Saccharomyces cerevisiae ADA2 – SAGA complex subunit ADA2

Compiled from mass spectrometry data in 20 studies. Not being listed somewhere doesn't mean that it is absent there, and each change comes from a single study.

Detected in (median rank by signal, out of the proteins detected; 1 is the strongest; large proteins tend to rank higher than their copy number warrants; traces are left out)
* cultured cells — no. 2400 of 3800 (15 studies, middle half 2000 to 2500)

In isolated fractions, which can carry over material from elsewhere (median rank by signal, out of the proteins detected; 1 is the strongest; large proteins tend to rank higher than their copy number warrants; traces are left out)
* cultured cells, chromatin — no. 890 of 4600 (1 study)
* cultured cells, nucleus — no. 900 of 3400 (1 study)

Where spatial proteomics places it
* nucleus — yeast cells

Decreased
* Zeocin vs untreated, in wild-type cells [chromatin fraction of alpha-factor G1-arrested Saccharomyces cerevisiae cells]: 1.5x (n=3)

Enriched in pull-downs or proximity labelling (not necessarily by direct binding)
* EWS::FLI1-expressing cells vs empty plasmid cells, anti-EWSR1 pull-down [anti-EWSR1 immunoprecipitates from Saccharomyces cerevisiae cells]: 2x (n=3)